Title: ompR, DNA-binding dual transcriptional regulator OmpR, Escherichia coli [P0AA16]

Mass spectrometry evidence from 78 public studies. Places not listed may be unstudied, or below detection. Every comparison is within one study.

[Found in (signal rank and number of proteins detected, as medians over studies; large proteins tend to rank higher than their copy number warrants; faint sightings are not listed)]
- cultured cells (Escherichia coli with Escherichia phage hildybeyeler)  #400 of 2400 (1 study)
- biofilm  #380 of 2100 (2 studies, 320 to 440)
- cultured cells (Escherichia coli with Piromyces finnis)  #340 of 1600 (1 study)
- adhered cells  #280 of 1000 (1 study)
- cultured cells  #390 of 1600 (67 studies, middle half 290 to 470)
- cultured cells (Escherichia coli with Escherichia virus T7)  #540 of 2700 (1 study)
- cultured cells (Escherichia coli with Eggerthella lenta)  #380 of 1300 (1 study)
- SNU-C5 cells (Homo sapiens with Escherichia coli)  #5900 of 9100 (1 study)

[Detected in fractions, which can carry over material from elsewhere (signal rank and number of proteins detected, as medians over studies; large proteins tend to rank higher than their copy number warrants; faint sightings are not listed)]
- cultured cells, protein aggregates  #32 of 2400 (1 study)
- cultured cells, membrane vesicles  #240 of 1500 (1 study)
- cultured cells, membrane vesicles, gradient fraction 8  #280 of 2000 (1 study)
- cultured cells, membrane vesicles, gradient fraction 10  #220 of 1100 (1 study)
- cultured cells, membrane vesicles, gradient fraction 2  #190 of 760 (1 study)
- cultured cells, membrane vesicles, gradient fraction 11  #300 of 1900 (1 study)
- cultured cells, soluble fraction  #360 of 2100 (1 study)
- cultured cells, inclusion bodies  #270 of 1100 (1 study)
- cultured cells, membrane vesicles, gradient fraction 7  #360 of 2000 (1 study)
- cultured cells, membranes  #380 of 2000 (1 study)
- cultured cells, membrane vesicles, gradient fraction 6  #460 of 2000 (1 study)
- cultured cells, insoluble fraction  #560 of 2100 (1 study)
- cultured cells, membrane vesicles, gradient fraction 5  #550 of 2000 (1 study)
- cultured cells, membrane vesicles, gradient fraction 4  #590 of 2000 (1 study)

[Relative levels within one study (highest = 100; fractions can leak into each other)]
- fractions of cultured cells: membrane vesicles, gradient fraction 8 100, membrane vesicles 100, membrane vesicles, gradient fraction 11 89, membrane vesicles, gradient fraction 2 80, down to membrane vesicles, gradient fraction 4 49
- fractions of cultured cells: Tris-soluble fraction 100, Tris/SDS-soluble fraction 60, Tris/Triton X-100-soluble fraction 30

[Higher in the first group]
- editing-deficient IleRS vs wild-type IleRS, both with clpB deletion and norvaline added [Escherichia coli K-12 cells]: 1.5x (n=4)
- norvaline added vs no addition, editing-deficient IleRS with clpB deletion [Escherichia coli K-12 cells]: 1.5x (n=4)
- nitroxoline-resistant mutant M1 vs wild type [Escherichia coli ATCC 25922 grown to early stationary phase in Mueller-Hinton broth]: 2x (n=4)
- nitroxoline-resistant mutant M10 vs wild type [Escherichia coli ATCC 25922 grown to early stationary phase in Mueller-Hinton broth]: 2.2x (n=4)
- evolved K4Me1 vs K4e parental strain, during mevalonate production [engineered formatotrophic Escherichia coli K4 strains carrying the mevalonate pathway plasmid]: 1.5x (n=4)
- evolved K4Me1 vs K4e parental strain [engineered formatotrophic Escherichia coli K4 strains]: 1.6x (n=3)
- evolved K4Me2 vs K4e parental strain [engineered formatotrophic Escherichia coli K4 strains]: 1.6x (n=3)
- stationary phase (22 h) vs exponential phase (3 h) [Escherichia coli BLR(DE3) cells grown in Luria Bertani broth]: 1.8x (n=5)
- tolC ybjP double deletion vs wild type, exponential phase [Escherichia coli BW25113 cells grown in Mueller Hinton broth, exponential phase]: 1.9x (n=3)
- Resc4 expression vs natural metC expression [soluble fraction of E. coli delta metC cells grown in minimal medium to stationary phase]: 1.5x (n=3)
- EPEC-0 infection (2 h) vs uninfected [human SNU-C5 colorectal cancer cells]: 2.1x (n=2)
- EPEC-1 infection (2 h) vs uninfected [human SNU-C5 colorectal cancer cells]: 7.2x (n=2)
- EPEC-2 infection (2 h) vs uninfected [human SNU-C5 colorectal cancer cells]: 5.8x (n=2)
- EPEC-1 TirAA infection (2 h) vs uninfected [human SNU-C5 colorectal cancer cells]: 8.1x (n=2)

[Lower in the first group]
- 90 min outgrowth vs stationary phase (0 min) [Escherichia coli K-12 cells growing in LB]: 2.7x (n=2)
- hfq deletion vs wild type [Escherichia coli K-12 MG1655 cells grown in Gutnick minimal medium and nitrogen-starved for 24 h]: 1.3x (n=3)

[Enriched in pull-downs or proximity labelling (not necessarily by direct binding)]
- RpoB-SPA pull-down vs untagged K12 mock pull-down [anti-FLAG pull-downs from Escherichia coli K12 lysate with TEV elution]: 3.8x (n=3, technical repeats)

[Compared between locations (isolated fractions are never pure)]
- Tris/Triton X-100-soluble fraction vs Tris-soluble fraction [Escherichia coli K-12 MG1655 cells grown in LB to early stationary phase]: 2x lower (n=3)
- Tris/SDS-soluble fraction vs Tris-soluble fraction [Escherichia coli K-12 MG1655 cells grown in LB to early stationary phase]: 1.6x lower (n=3)
- outer membrane vesicles vs parent whole bacteria [Escherichia coli cultured cells]: quantified only in OMVs (n=3)